Title: Proteome of Thalassiosira pseudonana cultures grown with 30 nM added zinc [1-336 of 672]

Thalassiosira pseudonana is a centric marine diatom commonly used as a laboratory model. Axenic cultures were grown in trace-metal-controlled f/2 seawater medium with 30 nM total zinc added and sampled in log phase for whole-cell proteomics. Only a small fraction of added zinc stays as the free ion in seawater medium, so this amount corresponds to picomolar free Zn2+. The study looked for proteins that help diatoms cope with low zinc and cobalt.

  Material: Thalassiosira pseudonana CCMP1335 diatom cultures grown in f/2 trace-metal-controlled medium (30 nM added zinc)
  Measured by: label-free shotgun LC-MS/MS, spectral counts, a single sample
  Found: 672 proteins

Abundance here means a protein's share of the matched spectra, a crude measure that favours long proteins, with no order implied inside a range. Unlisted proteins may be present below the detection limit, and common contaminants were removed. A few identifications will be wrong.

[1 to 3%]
Acetyl-coa carboxylase (ACC) [B5YMF5]; ATP synthase subunit alpha, chloroplastic (atpA) [A0T0P4]; GS catalytic domain-containing protein (GLNN) [B8CGK1]; Heat shock protein 70 (hsp70) [B8C635]; Fucoxanthin chlorophyll a/c protein 5 (Lhcf5) [B8CEV5]; Ribulose bisphosphate carboxylase large chain (rbcL) [A0T0N6]; Uncharacterized protein (THAPSDRAFT_22483) [B8C0M3]; Kazal-like domain-containing protein (THAPSDRAFT_23813) [B8C788]; Carbamoyl phosphate synthase arginine-specific large chain (THAPSDRAFT_40323) [B8BZG0]; Translation elongation factor alpha (THAPSDRAFT_41829) [B8C995]; Uncharacterized protein (THAPSDRAFT_7881) [B8C7S8]; Solute-binding protein family 5 domain-containing protein (THAPSDRAFT_bd938) [B8LEL7]; ATP synthase subunit beta (THAPS_41256) [B5YP88].

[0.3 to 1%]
Aconitate hydratase B (acnB) [B8C3V9]; Actin-like protein (ACT1) [B8CFV4]; Adenosylhomocysteinase (AHC3) [B8C553]; methionine adenosyltransferase (AMS1) [B8BY55]; ADP/ATP translocase (ANT1) [B8BR30]; ADP-ribosylation factor (ARF3) [B8BS84]; ATP synthase subunit beta, chloroplastic (atpB) [A0T0R6]; Clathrin heavy chain (CHC) [B8C8U9]; Mg-protoporphyrin IX chelatase (chlI) [A0T0S0]; Citrate synthase (CSN1) [B8CEG2]; Chaperone protein dnaK (dnaK) [A0T0X1]; phosphopyruvate hydratase (ENO1) [B8BZT5].
Glyceraldehyde-3-phosphate dehydrogenase (GAPD1) [B8BQU2]; Glyceraldehyde-3-phosphate dehydrogenase (GAPD4) [B8C303]; glutamate synthase (ferredoxin) (glsF) [B8CE01]; Histone H4 (H4_2) [B5YMD7]; Mitochondrial chaperonin (HSP60) [B5YLQ5]; Heat shock protein belonging to the HSP70 family (HSP70_1) [B8BQL0]; Heat shock protein/chaperone (hsp70_4) [B8BWB9]; HSP90 family member (HSP90_1) [B8C637]; Fucoxanthin chlorophyll a/c protein 6 (Lhcf6) [B8BX92]; Fucoxanthin chlorophyll a/c protein 8 (Lhcf8) [B8C261]; phosphoenolpyruvate carboxylase (PEPC1) [W8VKT0]; phosphoenolpyruvate carboxylase (PEPC2) [W8VLS4].
Phosphoglycerate mutase (PGAM2) [B8BZ70]; Phosphoribulokinase (PRK1) [B8BZ40]; Photosystem I P700 chlorophyll a apoprotein A1 (psaA) [A0T0M8]; Photosystem I reaction center subunit II (psaD) [A0T0T5]; Photosystem II protein D1 (psbA) [A0T0W2]; Photosystem II CP47 reaction center protein (psbB) [A0T0P5]; Photosystem II CP43 reaction center protein (psbC) [A0T0T1]; Photosystem II D2 protein (psbD) [A0T0T0]; Oxygen-evolving enhancer protein 1 (PsbO) [B8C4I5]; Phosphate transport protein (PTP1) [B8BVT0]; 60S ribosomal protein L18a (RL18a) [B8BZG7]; RL4e, ribosomal protein 4e 60S large ribosomal subunit (RL4e) [B8C239].
Small ribosomal subunit protein uS5 (RS2) [B8C8V8]; RS5, ribosomal protein 5 (RS5) [B8CC69]; PDZ domain-containing protein (THAPSDRAFT_21595) [B8BWS4]; Uncharacterized protein (THAPSDRAFT_24512) [B8CAG8]; Photosystem II Psb31 protein domain-containing protein (THAPSDRAFT_24769) [B8CC14]; Phosphoadenosine-phosphosulphate reductase (THAPSDRAFT_24887) [B8CCL3]; AMP-dependent synthetase/ligase domain-containing protein (THAPSDRAFT_25042) [B8CDL6]; 60S acidic ribosomal protein P0 (THAPSDRAFT_25812) [B8CG46]; ferredoxin--NADP(+) reductase (THAPSDRAFT_25892) [B8CGL9]; Uncharacterized protein (THAPSDRAFT_25918) [B8BQH4]; 14-3-3-like protein (THAPSDRAFT_26146) [B8BX06]; ABC cassette-containing protein (THAPSDRAFT_262083) [B8C1A4].
Cell division cycle protein 48 (THAPSDRAFT_267952) [B8BPW0]; Translation factor tu domain 2 (THAPSDRAFT_269148) [B8C469]; Pyruvate carboxylase (THAPSDRAFT_269908) [B8CE42]; fructose-bisphosphate aldolase (THAPSDRAFT_270288) [B8C631]; assimilatory sulfite reductase (ferredoxin) (THAPSDRAFT_270365) [B8BZI8]; fructose-bisphosphate aldolase (THAPSDRAFT_270396) [B8C0L7]; glyceraldehyde-3-phosphate dehydrogenase (phosphorylating) (THAPSDRAFT_28239) [B8C246]; CobW C-terminal domain-containing protein (THAPSDRAFT_3054) [B8BW41]; Aspartate aminotransferase (THAPSDRAFT_31394) [B8BT02]; Ubiquitin-like domain-containing protein (THAPSDRAFT_40669) [B8C272]; Uncharacterized protein (THAPSDRAFT_4819) [B8C0D8]; Uncharacterized protein (THAPSDRAFT_4820) [B8C0D9].
Uncharacterized protein (THAPSDRAFT_9394) [B8CB74]; Chitin-binding type-3 domain-containing protein (THAPSDRAFT_bd1882) [B8LEN2]; Chitin-binding type-1 domain-containing protein (THAPS_26041) [B5YLX5]; Serine hydroxymethyltransferase (THAPS_269942) [B5YLQ7]; Phosphoglycerate kinase (THAPS_270304) [B5YN92]; Histone H2B (THAPS_35611) [B5YMW8]; Transketolase (TKT2) [B8BTR4]; Tubulin alpha chain (TUB1) [B8C832]; Tubulin beta chain (TUB3) [B8BRR6]; Vacuolar proton pump subunit B (VAT1) [B8C0L1]; H(+)-transporting two-sector ATPase (VAT2) [B8CBV3].

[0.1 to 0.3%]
aspartate transaminase (AAT2) [B8BQR8]; N-acetyl-gamma-glutamyl-phosphate reductase, urea cycle (AGPR) [B8BUF7]; fructose-bisphosphate aldolase (ALDO2) [B8BXS1]; Ascorbate peroxidase (ApxS) [B8C590]; Argininosuccinate synthase (ASSY) [B5YLI4]; ATP-binding subunit of Clp protease (clpC) [A0T102]; Coatomer subunit alpha (COP1) [B8C5Y5]; Beta'-coat protein (COP3) [B8C0Z9]; Cysteine synthase (CYS3) [B8BQD6]; Dihydrolipoyl dehydrogenase (DLDH2) [B8LC90]; phosphopyruvate hydratase (ENO2) [B8C355]; ATP-dependent zinc metalloprotease FtsH (ftsH) [A0A8F0WFV0]; Dual function enzyme: UDP-glucose 4-epimerase (GALE3) [B8C6W7]; Glyceraldehyde-3-phosphate dehydrogenase (gapC3) [B8C247]; Glycine cleavage system P protein (GDCP) [B8BX31]; Glutamate dehydrogenase (GDH_2) [B8C1E2]; Glutamine--fructose-6-phosphate aminotransferase [isomerizing] (GFA_2) [B8CDW8]; Glutamate synthase (gltD) [B8C4A8]; GDP-mannose 4,6-dehydratase (GMD1) [B8C1P6]; Eukaryotic translation initiation factor 5A (ief5) [B8BWG4]; Dihydrolipoamide acetyltransferase component of pyruvate dehydrogenase complex (LAT2) [B8BUM6]; Photosystem I light harvesting protein (lhcA) [B8LE61]; Fucoxanthin chl a/c light-harvesting protein, major type (Lhcf10) [B5YM25]; Fucoxanthin-chlorophyll a-c binding protein, plastid (Lhcf11) [B8BVI1]; Fucoxanthin chlorophyll a/c protein 2 (Lhcf2) [B8CEV8]; Fucoxanthin chl a/c light-harvesting protein, lhcr type (Lhcr1) [B8C8Q0]; Fucoxanthin chlorophyll a/c light-harvesting protein (Lhcr10) [B8C2Y4]; Fucoxanthin chlorophyll a/c light-harvesting protein, lhcr type (Lhcr14) [B8C0K4]; Fucoxanthin chl a/c light-harvesting protein (Lhcr3) [B8C2K6].
Fucoxanthin chl a/c light-harvesting protein (Lhcr4) [B8C0K3]; Fucoxanthin chl a/c light-harvesting protein (Lhcr7) [B8BYV4]; Fucoxanthin chlorophyll a/c protein, LI818 clade (Lhcx2) [B8CGG2]; Fucoxanthin chlorophyll a/c protein-LI818 clade (Lhcx6_1) [B5YLU3]; Dihydrolipoyl dehydrogenase (LPD) [B8LBI2]; Malate dehydrogenase (MDH1) [B8BQC2]; non-specific serine/threonine protein kinase (MLK1) [B8C8L4]; NADPH nitrite reductase (NIR_1) [B8BTJ8]; Cytochrome f (petA) [A0T0R9]; Cytochrome b6 (petB) [A0T0T6]; Pyrophosphate--fructose 6-phosphate 1-phosphotransferase (PFK2) [B8BZ41]; Phosphoglycerate kinase (PGK3) [B8LCH6]; phosphoglucomutase (alpha-D-glucose-1,6-bisphosphate-dependent) (PGM2) [B8C140]; Photosystem I P700 chlorophyll a apoprotein A2 (psaB) [A0T0M9]; Photosystem I iron-sulfur center (psaC) [A0T0W4]; Photosystem I reaction center subunit III (psaF) [A0T0V0]; Photosystem I reaction center subunit XI (psaL) [A0T0U5]; Photosystem II extrinsic protein V (psbV) [A0T0N2]; Multifunctional fusion protein (rbcS) [A0A8F0WFD7]; RL10, ribosomal protein 10 60S large ribosomal subunit (RL10) [B8C3Y3]; RL12, ribosomal protein 11 60S large ribosomal subunit (RL12) [B8BTS3]; RL13A, ribosomal protein 13A 60S large ribosomal subunit (RL13A) [B8C0R3]; 60S ribosomal protein L13 (RL13e) [B8C0K6]; RL14, ribosomal protein 14 60S large ribosomal subunit (RL14) [B8BUA7]; Ribosomal protein L15 (RL15) [B8BS57]; RL17, ribosomal protein 17-like 60S large ribosomal subunit (RL17) [B8BY08]; RL18, ribosomal protein 18, 60S large ribosomal subunit (RL18) [B5YMU6]; RL3, ribosomal protein 3, 60S large ribosomal subunit (RL3) [B5YMS4]; RL35A, ribosomal protein 35A 60S large ribosomal subunit (RL35A) [B8C8U7].
RL5, ribosomal protein 5, 60S large ribosomal subunit (RL5) [B5YLN7]; 60S ribosomal protein L6 (RL6) [B8CBR7]; RL7, ribosomal protein 7 (RL7) [B8BV47]; RL8, ribosomal protein 8 (RL8) [B8CCN2]; 60S ribosomal protein L10A (RPL1) [B8C5C3]; RS11, ribosomal protein 11 40S small ribosomal subunit (RS11) [B8C1P3]; RS16, ribosomal protein 16 40S small ribosomal subunit (RS16) [B8BZD7]; RS18, ribosomal protein 18 40S small ribosomal subunit (RS18) [B8BTA9]; Small ribosomal subunit protein eS1 (RS3A) [B8CET5]; 40S ribosomal protein S4 (RS4) [B8BVV7]; 40S ribosomal protein S6 (RS6) [B8CCL8]; 40S ribosomal protein S8 (RS8) [B8CB96]; Small ribosomal subunit protein uS2 (RSP1) [B8BYG9]; Geranylgeranyl diphosphate reductase, chloroplastic (THAPSDRAFT_10234) [B8CDB3]; Uncharacterized protein (THAPSDRAFT_10417) [B8LCK9]; Oxidoreductase (THAPSDRAFT_1049) [B8BT70]; Limiting CO2-inducible protein B/C beta carbonyic anhydrase domain-containing protein (THAPSDRAFT_1093) [B8BPY6]; sulfate adenylyltransferase (THAPSDRAFT_1326) [B8BQL7]; Diatom pyrenoid component 2 domain-containing protein (THAPSDRAFT_1786) [B8BRY1]; Uncharacterized protein (THAPSDRAFT_20603) [B8BSY9]; Uncharacterized protein (THAPSDRAFT_20812) [B8BQT6]; 2-isopropylmalate synthase (THAPSDRAFT_20928) [B8BRI7]; Mitochondrial carrier protein (THAPSDRAFT_21069) [B8BSF4]; Diatom pyrenoid component 2 domain-containing protein (THAPSDRAFT_21081) [B8BSI9]; SSD domain-containing protein (THAPSDRAFT_21161) [B8BTM9]; Spermidine synthase (THAPSDRAFT_21371) [B8BUZ5]; EF-hand domain-containing protein (THAPSDRAFT_21640) [B8BX37]; Uncharacterized protein (THAPSDRAFT_21916) [B8BYQ5]; Major facilitator superfamily (MFS) profile domain-containing protein (THAPSDRAFT_22565) [B8C1V2].
ApaG domain-containing protein (THAPSDRAFT_22763) [B8C306]; Heat shock protein Hsp90 (THAPSDRAFT_22766) [B8C311]; Ypt1-like rab-type small G protein (THAPSDRAFT_22792) [B8C362]; Peptidase M16 N-terminal domain-containing protein (THAPSDRAFT_23111) [B8C5T0]; Ketol-acid reductoisomerase, chloroplastic (THAPSDRAFT_23228) [B8C486]; Secreted protein (THAPSDRAFT_2343) [B8BU34]; WSC domain-containing protein (THAPSDRAFT_23684) [B8C6H5]; WSC domain-containing protein (THAPSDRAFT_23685) [B8C6H6]; Uncharacterized protein (THAPSDRAFT_23808) [B8C770]; Nucleoside-diphosphate kinase (THAPSDRAFT_2386) [B8BU77]; Uncharacterized protein (THAPSDRAFT_23918) [B8C7S9]; Carbamoyl-phosphate synthase (glutamine-hydrolyzing) (THAPSDRAFT_24248) [B8C8T5]; Urea transporter (THAPSDRAFT_24250) [B8C8U3]; Uncharacterized protein (THAPSDRAFT_24564) [B8CAS8]; Copper induced cell-surface protein (THAPSDRAFT_24571) [B8CAV0]; Uncharacterized protein (THAPSDRAFT_24710) [B8CBQ8]; Uncharacterized protein (THAPSDRAFT_24711) [B8CBQ9]; Uncharacterized protein (THAPSDRAFT_24760) [B8CBZ6]; Uncharacterized protein (THAPSDRAFT_24761) [B8CBZ7]; Thioredoxin domain-containing protein (THAPSDRAFT_24932) [B8CCU1]; phosphoglycerate dehydrogenase (THAPSDRAFT_25130) [B8LCI4]; Elongation factor G, mitochondrial (THAPSDRAFT_25629) [B8CET1]; Uncharacterized protein (THAPSDRAFT_25840) [B8CG97]; Uncharacterized protein (THAPSDRAFT_25861) [B8CGE1]; Serine hydroxymethyltransferase (THAPSDRAFT_26031) [B8CCS6]; Guanine nucleotide binding protein beta subunit-like protein (THAPSDRAFT_26063) [B8BQ72]; Ornithine cyclodeaminase (THAPSDRAFT_260953) [B8BQZ0]; Rab GDP dissociation inhibitor (THAPSDRAFT_26136) [B8BVN8]; Prohibitin (THAPSDRAFT_26224) [B8C0Q3].
Calcium/calmodulin-dependent protein kinase II association-domain domain-containing protein (THAPSDRAFT_264181) [B8CCH0]; Ftr1_plasma membrane iron permease (THAPSDRAFT_268009) [B8BQL6]; Band 7 domain-containing protein (THAPSDRAFT_268160) [B8BTC7]; Ca2+-dependent membrane-binding protein annexin (THAPSDRAFT_268316) [B8BV10]; Uncharacterized protein (THAPSDRAFT_268713) [B8BZQ3]; Gfo/Idh/MocA-like oxidoreductase N-terminal domain-containing protein (THAPSDRAFT_269459) [B8C8L9]; acetylornithine transaminase (THAPSDRAFT_270136) [B8CGH5]; plastoquinol--plastocyanin reductase (THAPSDRAFT_270229) [B8BVG6]; Uncharacterized protein (THAPSDRAFT_270233) [B8CFG4]; AAA+ ATPase domain-containing protein (THAPSDRAFT_270323) [B8C163]; Uncharacterized protein (THAPSDRAFT_2705) [B8BV44]; Ornithine aminotransferase (THAPSDRAFT_27892) [B8BZE7]; 40S ribosomal protein S3 (THAPSDRAFT_28049) [B8C0D4]; Photosystem II 12 kDa extrinsic protein (THAPSDRAFT_2848) [B8BVI4]; Thioredoxin domain-containing protein (THAPSDRAFT_28842) [B8C4S9]; V-type h-ATPase subunit (THAPSDRAFT_29117) [B8C6R8]; Peptidyl-prolyl cis-trans isomerase (THAPSDRAFT_29244) [B8C7H9]; Synthase of ATP synthase (THAPSDRAFT_29359) [B8C8L2]; Uncharacterized protein (THAPSDRAFT_29506) [B8C9U7]; Rieske domain-containing protein (THAPSDRAFT_29842) [B8CBE4]; glutamate synthase (ferredoxin) (THAPSDRAFT_29861) [B8CBI7]; Metallo-beta-lactamase domain-containing protein (THAPSDRAFT_30659) [B8CFH4]; Adenylate kinase active site lid domain-containing protein (THAPSDRAFT_31809) [B8BTZ3]; Superoxide dismutase (THAPSDRAFT_32874) [B8BXP6]; L-lactate dehydrogenase (THAPSDRAFT_3353) [B8BXJ5]; Delta carbonic anhydrase (THAPSDRAFT_34125) [B8C250]; P-type sodium-transporting ATPase4 (THAPSDRAFT_34487) [B8C1L0]; Calreticulin-like protein (THAPSDRAFT_34810) [B8C4G1]; Cytochrome c-553 (THAPSDRAFT_35934) [B8C6L5].
HMG box domain-containing protein (THAPSDRAFT_36592) [B8LC25]; inositol-3-phosphate synthase (THAPSDRAFT_36788) [B8CA22]; RanGAP, ran-binding protein 1-like protein (THAPSDRAFT_37047) [B8CAX3]; 40S ribosomal protein S12 (THAPSDRAFT_37628) [B8CDP0]; Ascorbate peroxidase (THAPSDRAFT_38724) [B8CFA9]; Uncharacterized protein (THAPSDRAFT_3883) [B8BW83]; GTP-binding nuclear protein (THAPSDRAFT_39470) [B8BU31]; Glutamine--fructose-6-phosphate aminotransferase [isomerizing] (THAPSDRAFT_39696) [B8BVN5]; ATP synthase gamma chain, chloroplastic (THAPSDRAFT_40156) [B8C0W4]; Band 7 domain-containing protein (THAPSDRAFT_40630) [B8C1Y2]; Homoserine dehydrogenase (THAPSDRAFT_40655) [B8C240]; V-type proton ATPase subunit a (THAPSDRAFT_40728) [B8C2N9]; ferredoxin--NADP(+) reductase (THAPSDRAFT_4914) [B8C0N7]; ATP synthase subunit gamma, mitochondrial (THAPSDRAFT_5026) [B8C1R6]; Uncharacterized protein (THAPSDRAFT_6610) [B8C4T7]; rRNA 2'-O-methyltransferase fibrillarin (THAPSDRAFT_9442) [B8CBC2]; RNA helicase (THAPSDRAFT_9716) [B8CC33]; ornithine carbamoyltransferase (THAPSDRAFT_997) [B8BT16]; H15 domain-containing protein (THAPSDRAFT_9992) [B8CCV4]; Sugar phosphate transporter domain-containing protein (THAPSDRAFT_bd1154) [B8LE40]; Chlorophyll a-b binding protein, chloroplastic (THAPSDRAFT_bd1160) [B8LE60]; FAD-binding PCMH-type domain-containing protein (THAPSDRAFT_bd1810) [B8LE89]; SCP domain-containing protein (THAPSDRAFT_bd1821) [B8LEA1]; Chitin-binding type-1 domain-containing protein (THAPS_12594) [B5YLV4]; Uncharacterized protein (THAPS_25387) [B5YLZ3]; glutamate-1-semialdehyde 2,1-aminomutase (THAPS_258111) [B5YMQ0]; 60S ribosomal protein L7a (THAPS_269961) [B5YM44]; DJ-1/PfpI domain-containing protein (THAPS_6979) [B5YN08]; Triosephosphate isomerase (TPI2) [B5YLS7].
Triosephosphate isomerase (TPI3) [B8C8U5]; Elongation factor Tu, chloroplastic (tufA) [A0T100].

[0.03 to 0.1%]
Long-chain-fatty-acid--CoA ligase (ACS1) [B8BRF3]; Adenosine kinase (AK2) [B8C871]; Member of the clp superfamily, regulatory beta subunit (CLPB2) [B8CFD1]; Coatomer subunit gamma (COP4) [B8CB37]; Pt17531-like protein (FCP3) [B8CEQ3]; Chaperonin GroEL, chloroplastic (groEL) [A0T0X0]; Histone H3 (H3-2) [B5YMD6]; Isocitrate dehydrogenase (NADP(+)) (IDH1) [B8BR03]; Fucoxanthin chlorophyll a/c light-harvesting protein (Lhcr11) [B8BU33]; Nitrate/nitrite transporter (NRT1) [B8BXN3]; Nitrate/nitrite transporter (NRT2) [B5YNF5]; Ferredoxin (petF) [A0T0N0]; Phosphoglycerate kinase (PGK1) [B8BXW2]; ribose-phosphate diphosphokinase (PRS1) [B8BTT5]; 50S ribosomal protein L5, chloroplastic (RL11A) [B8BZ86]; Ribosomal protein L19 (RL19) [B8BVM9]; RL21, ribosomal protein 21, 60S large ribosomal subunit (RL21) [B5YNM6]; Large ribosomal subunit protein eL22 (RL22) [B8C5H1]; RL23a, ribosomal protein 23a 60S large ribosomal subunit (RL23a) [B8C438]; RL17A, ribosomal protein 27A 60S large ribosomal subunit (RL27A) [B8BVY6]; RL32, ribosomal protein 32 60S large ribosomal subunit (RL32) [B8C9W9]; RL9, ribosomal protein 9 (RL9) [B8BVQ0].
60S subunit ribosomal protein L27 (Rpl27) [B8CDJ9]; RS1, ribosomal protein 1 (RS1) [B8C8K9]; RS10, ribosomal protein 10 40S small ribosomal subunit (RS10) [B8C179]; RS9, ribosomal protein 9 (RS9) [B8C1H2]; Succinate--CoA ligase (SCS1) [B8BS06]; Sulfolipid biosynthesis protein (SQDB1) [B8C7K5]; Uncharacterized protein (THAPSDRAFT_11760) [B8CFH0]; Prohibitin (THAPSDRAFT_17349) [B8BS69]; Uncharacterized protein (THAPSDRAFT_1953) [B8BSE1]; Histone H2A (THAPSDRAFT_19793) [B8C3R9]; RRM domain-containing protein (THAPSDRAFT_20223) [B8CAB9]; S1 motif domain-containing protein (THAPSDRAFT_21235) [B8BU42]; ABC transporter (THAPSDRAFT_22016) [B8BWG8]; Uncharacterized protein (THAPSDRAFT_23205) [B8C429]; Probable serine protease inhibitor (THAPSDRAFT_23814) [B8C789]; Transmembrane 9 superfamily member (THAPSDRAFT_24735) [B8CBW0]; Uncharacterized protein (THAPSDRAFT_24965) [B8CD32]; Mitochondrial carrier protein (THAPSDRAFT_25808) [B8CG34]; Cold-shock DNA-binding domain-containing protein (THAPSDRAFT_262414) [B8C1Y0]; Synaptobrevin (THAPSDRAFT_263742) [B8C8V5]; Histone H2A (THAPSDRAFT_268117) [B8BS24]; Heat shock protein (THAPSDRAFT_268500) [B8BY36].
CBS domain-containing protein (THAPSDRAFT_268840) [B8C203]; phosphoglycerate dehydrogenase (THAPSDRAFT_268970) [B8C3X1]; Elongation factor Tu, chloroplastic (THAPSDRAFT_269616) [B8CA96]; 60S ribosomal protein L31 (THAPSDRAFT_27101) [B8BUM0]; PsbP C-terminal domain-containing protein (THAPSDRAFT_2770) [B8BVA7]; Arginine biosynthesis bifunctional protein ArgJ, mitochondrial (THAPSDRAFT_2779) [B8BVB6]; Phospho-2-dehydro-3-deoxyheptonate aldolase (THAPSDRAFT_2790) [B8BVC7]; Probable bifunctional purine synthesis protein (THAPSDRAFT_28330) [B8C300]; 4-hydroxy-tetrahydrodipicolinate reductase (THAPSDRAFT_28544) [B8C5E0]; Enoyl reductase (ER) domain-containing protein (THAPSDRAFT_32955) [B8BXD9]; Peroxisomal membrane protein (THAPSDRAFT_35180) [B8C443]; RRM domain-containing protein (THAPSDRAFT_37126) [B8CBN8]; Peptidyl-prolyl cis-trans isomerase (THAPSDRAFT_37976) [B8CDT8]; H(+)-exporting diphosphatase (THAPSDRAFT_39520) [B8BUE1]; CobW C-terminal domain-containing protein (THAPSDRAFT_39666) [B8BVJ4]; Pyruvate dehydrogenase E1 component subunit beta (THAPSDRAFT_41005) [B8C5P9]; Thioredoxin (THAPSDRAFT_41697) [B8C830]; CENP-V/GFA domain-containing protein (THAPSDRAFT_4783) [B8C0A2]; Uncharacterized protein (THAPSDRAFT_4888) [B8C0K9]; Dihydrolipoamide acetyltransferase component of pyruvate dehydrogenase complex (THAPSDRAFT_547) [B8C488]; Uncharacterized protein (THAPSDRAFT_6580) [B8C4Q7]; PsbP C-terminal domain-containing protein (THAPSDRAFT_7906) [B8C7V4].
Uncharacterized protein (THAPSDRAFT_8031) [B8C875]; DUF7640 domain-containing protein (THAPSDRAFT_8219) [B8C8R2]; NAD(P) transhydrogenase, mitochondrial (THAPSDRAFT_8524) [B8C9R3]; Limiting CO2-inducible protein B/C beta carbonyic anhydrase domain-containing protein (THAPSDRAFT_bd1765) [B8LE17]; Limiting CO2-inducible protein B/C beta carbonyic anhydrase domain-containing protein (THAPSDRAFT_bd1766) [B8LE18]; FAS1 domain-containing protein (THAPSDRAFT_bd1820) [B8LEA0]; Rab-type small GTPase (THAPS_23528) [B5YND5]; Acyl-coenzyme A dehydrogenase (THAPS_269316) [B5YP04]; phosphatidyl-N-methylethanolamine N-methyltransferase (THAPS_6817) [B5YMK1]; Triosephosphate isomerase (TPI1) [B8C5E1].

Acetyl-CoA carboxylase, chaperones (HSP70, HSP60, HSP90), ATP synthase subunits, Rubisco, and enzymes of nitrogen assimilation such as glutamine synthetase and carbamoyl phosphate synthase rank highest. Photosystem II core proteins and light-harvesting fucoxanthin chlorophyll a/c proteins are also prominent. A family 5 solute-binding protein, related to bacterial metal and peptide uptake proteins, is among the top ten.